Mus musculus Q9D7E4 UPF0449 protein C19orf25 homolog

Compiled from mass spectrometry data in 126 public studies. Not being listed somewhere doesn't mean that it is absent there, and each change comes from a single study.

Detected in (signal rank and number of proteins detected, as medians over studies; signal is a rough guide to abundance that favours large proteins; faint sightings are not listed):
  oocytes and preimplantation embryos [rank 1000 of 2600 (1 study)]
  liver-recruited macrophages [rank 1400 of 4600 (1 study)]
  calvarial osteoblasts [rank 1700 of 4800 (1 study)]
  gonadal adipose tissue [rank 2200 of 6400 (1 study)]
  mammary tumor cells [rank 1400 of 2700 (1 study)]
  pancreatic cancer cells [rank 2400 of 7100 (1 study)]
  subcutaneous white adipose tissue [rank 2300 of 6100 (1 study)]
  large intestine [rank 2700 of 7300 (1 study)]
  Paneth cells (Mus musculus with Salmonella enterica) [rank 2300 of 4600 (1 study)]
  kidney [rank 2800 of 6700 (4 studies, 2300 to 5700)]
  E0771 cells [rank 2800 of 6000 (1 study)]
  mIMCD3 cells [rank 2700 of 5400 (1 study)]
  CD8+ T cells [rank 3100 of 6900 (4 studies, 1900 to 4500)]
  mast cells [rank 3000 of 6600 (1 study)]
  pericytes [rank 2700 of 5000 (1 study)]
  Paneth cells [rank 2600 of 4600 (1 study)]
  hepatocytes [rank 3000 of 5900 (2 studies, 1200 to 4700)]
  cytotoxic T cells [rank 3200 of 6600 (3 studies, 2500 to 4700)]
  primary myoblasts [rank 3000 of 6000 (1 study)]
  gonadal white adipocytes [rank 3500 of 7600 (1 study)]
  embryonic stem cells [rank 3000 of 5700 (6 studies, 2300 to 5000)]
  Pfa1 cells [rank 2600 of 4100 (1 study)]
  hematopoietic progenitor cells [rank 3300 of 6600 (1 study)]
  intestine [rank 3600 of 7800 (2 studies, 3000 to 4300)]
  small cell lung cancer cells [rank 3100 of 5700 (1 study)]
  lung tumor [rank 3100 of 5500 (1 study)]
  pancreatic islets [rank 3300 of 5900 (3 studies, 2700 to 4300)]
  liver [rank 3300 of 5800 (16 studies, middle half 2700 to 3900)]
  aorta [rank 3000 of 4800 (1 study)]
  splenic red pulp macrophages [rank 3500 of 6400 (1 study)]
  sperm [rank 2900 of 4200 (1 study)]
  round spermatids [rank 3500 of 6100 (2 studies, 2800 to 4200)]
  spleen [rank 3900 of 7500 (3 studies, 2700 to 5000)]
  brain endothelial cells [rank 3200 of 4900 (2 studies, 2900 to 3500)]
  hippocampus [rank 3400 of 5500 (3 studies, 3400 to 4600)]
  heart [rank 3200 of 4800 (5 studies, 2600 to 4500)]
  lung [rank 4200 of 7900 (5 studies, 3500 to 5900)]
  Ba/F3 cells [rank 3600 of 5700 (1 study)]
  fibroblasts [rank 4200 of 7900 (1 study)]
  colon epithelium (Mus musculus with Citrobacter rodentium) [rank 3800 of 6300 (1 study)]
  skeletal muscle [rank 3400 of 5100 (2 studies, 2500 to 4300)]
  intestinal epithelial cells [rank 4100 of 7300 (1 study)]
  T cells [rank 4200 of 7400 (1 study)]
  astrocytes [rank 4100 of 6800 (2 studies)]
  embryonic fibroblasts [rank 4100 of 6700 (5 studies, 1500 to 4500)]
  microglia [rank 4500 of 8000 (2 studies, 3100 to 5900)]
  thymus [rank 4500 of 7900 (2 studies, 4400 to 4600)]
  cortical neurons [rank 4200 of 6900 (3 studies, 3500 to 5600)]
  kidney tubules [rank 4200 of 6600 (1 study)]
  blood progenitor cells [rank 4700 of 8300 (1 study)]
  brain [rank 4400 of 7500 (7 studies, 2100 to 6700)]
  kidney glomerulus [rank 4900 of 8800 (1 study)]
  NIH-3T3 cells [rank 4100 of 6200 (2 studies, 3600 to 4600)]
  cerebral cortex [rank 4200 of 6500 (2 studies, 4200 to 4300)]
  colon epithelial cells [rank 4400 of 6800 (1 study)]
  colon [rank 4800 of 8200 (2 studies)]
  cerebellum [rank 4200 of 6300 (2 studies, 3600 to 4800)]
  MutuDC cells [rank 4300 of 6400 (1 study)]
  somites [rank 4700 of 7500 (1 study)]
  MIN6 cells [rank 5000 of 8300 (1 study)]
  bone marrow-derived macrophages [rank 4400 of 6300 (3 studies, 1600 to 5300)]
  Hepa 1-6 cells [rank 4900 of 7800 (1 study)]
  cortex [rank 4600 of 6700 (1 study)]
  stomach [rank 5000 of 7700 (3 studies, 4000 to 5200)]
  hepatoma cells [rank 5300 of 8600 (1 study)]
  posterior presomitic mesoderm [rank 5100 of 7400 (1 study)]
  anterior presomitic mesoderm [rank 5200 of 7500 (1 study)]
  thalamus [rank 5700 of 8800 (1 study)]
  hippocampal neurons [rank 5500 of 8000 (1 study)]
  BV-2 cells [rank 5600 of 8100 (1 study)]
  spinal cord macrophages [rank 5700 of 8400 (1 study)]
  mammary xenograft tumor (Homo sapiens with Mus musculus) [rank 5700 of 8300 (1 study)]
  striatum [rank 5900 of 8800 (1 study)]

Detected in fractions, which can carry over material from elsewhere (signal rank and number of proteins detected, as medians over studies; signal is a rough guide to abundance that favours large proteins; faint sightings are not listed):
  liver, mitochondria [rank 540 of 2000 (1 study)]

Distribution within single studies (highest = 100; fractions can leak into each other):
  liver 100, gonadal adipose tissue 73, subcutaneous white adipose tissue 68, kidney 68, down to spleen 11

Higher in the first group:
  Myc knockout vs control — splenic follicular B cells from mice, sorted and activated in culture with anti-IgM and IL-4 for 24 h — 1.5x (n=3)
  activated vs naive — primary B cells from mouse lymph nodes — quantified only in Activated control (n=3)
  TLR9 ligand added vs none, in Rock1 knockout B cells stimulated with anti-IgM and anti-CD40 — splenic CD23+ B cells from mice, purified and stimulated in vitro — 1.5x (n=4)
  wild-type C. rodentium-attached cells (6 dpi) vs uninfected — EpCAM+ colonic epithelial cells sorted from distal colon of C57BL/6 mice — 1.4x (n=3)
  CRM12 C. rodentium-attached cells (6 dpi) vs uninfected — EpCAM+ colonic epithelial cells sorted from distal colon of C57BL/6 mice — 1.5x (n=3)
  Usp30 knockout vs wild type, both restimulated with anti-CD3 for 4.5 h plus cycloheximide — in vitro activated cytotoxic T lymphocytes from mouse, maintained in IL-2 — 2.4x (n=4)
  CYLD-deficient vs wild-type, day 4 of reprogramming — mouse embryonic fibroblasts and early iPSC colonies during reprogramming with Yamanaka factors — 1.7x (n=3)
  Clpp knockout vs control, both with non-targeting siRNA — immortalized mouse embryonic fibroblasts — quantified only in CLPP KO (n=3)
  48 h vs 0 h — mouse embryonic stem cell-derived gastruloids — 1.8x (n=3)
  72 h vs 0 h — mouse embryonic stem cell-derived gastruloids — 1.7x (n=3)
  heterozygous Chchd10 mutant knock-in vs wild type — heart tissue of mice — 1.8x (n=4)
  Pam3CSK4 priming then transfected lipid IVa vs untreated — immortalized bone-marrow-derived macrophages from mice — 2x (n=3)
  wild-type Citrobacter rodentium infection vs uninfected — intestinal epithelial cells isolated from the colon of mice — 1.7x (n=2)
  young plasma sEV injection vs PBS injection — kidney of 21-month-old male C57BL/6J mice — 1.7x (n=4)
  NPLC0393 vs no NPLC0393, both with CCl4 — liver of male C57BL/6 mice — 1.5x (n=3)
  hepatocyte Tsc1 knockout with RagA GTP vs wild type — livers of adult female mice after 24 h fasting — 1.8x (n=4)
  IL-4 and IL-33 vs untreated — cultured primary mouse mast cells — 1.5x (n=4)

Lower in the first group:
  methyl beta-cyclodextrin (6 h) vs vehicle — membrane fraction of bone marrow cells from INR leukemic mice cultured ex vivo — 1.7x (n=3)
  Lonp1 siRNA knockdown vs non-targeting siRNA, both in Clpp knockout cells — immortalized mouse embryonic fibroblasts — quantified only in CLPP KO (n=3)
  Elp3 knockout vs control, both with 50 nM rapamycin — mouse EPP2 pancreatic cancer cells with doxycycline-induced Cas9 — 2.2x (n=5)
  50 nM rapamycin (40 h) vs DMSO in Elp3 knockout cells — mouse EPP2 pancreatic cancer cells with doxycycline-induced Cas9 — 1.5x (n=5)
  high-fat diet with ethanol in drinking water vs untreated — peptidisc membrane protein library from liver of mice — 2.5x (n=3)
  24 h 2D culture of primary hepatocytes vs whole liver — primary hepatocytes isolated from liver of adult male C57BL/6NTac mice and 2D-cultured vs liver of adult male C57BL/6NTac mice — 2x (n=8)
  round spermatids vs late diplotene spermatocytes — sorted male germ cells from mouse testis — 1.7x (n=3)

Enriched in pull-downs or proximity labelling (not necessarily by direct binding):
  APEX2-CDK3 proximity labeling vs control AAV — biotin-phenol proximity-labeled streptavidin pull-downs from AAV-infected primary mouse cortical neurons — quantified only in APEX2-CDK3 (n=3)

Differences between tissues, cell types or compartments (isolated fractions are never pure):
  lung vs liver — Mus musculus membranes — 18x lower (n=3)